## Cavia porcellus Elongation factor 1-alpha (EEF1A2)

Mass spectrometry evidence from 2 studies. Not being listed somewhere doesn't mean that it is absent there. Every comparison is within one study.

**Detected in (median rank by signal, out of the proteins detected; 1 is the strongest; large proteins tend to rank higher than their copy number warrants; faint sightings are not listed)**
  cochlea | #180 of 1300 (1 study)
  retina | #900 of 6600 (1 study)
  sclera | #2300 of 6100 (1 study)
  choroid | #3200 of 6700 (1 study)